**Arabidopsis thaliana At3g59800 unknown protein**

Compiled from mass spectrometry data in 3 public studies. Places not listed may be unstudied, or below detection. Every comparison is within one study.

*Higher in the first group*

nitrogen starvation vs control with nitrogen, in atg7 knockout — Arabidopsis thaliana plants — 2.6× (n=4)

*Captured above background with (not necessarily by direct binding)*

ACINUS-TurboID vs TurboID-YFP control — streptavidin pull-downs from 10-day-old Arabidopsis thaliana seedlings — 9.5× (n=3)
RSB-TurboID pull-down vs YFP-TurboID control — streptavidin pull-downs from biotin-treated Arabidopsis thaliana seedlings expressing TurboID fusions — 2.3× (n=3)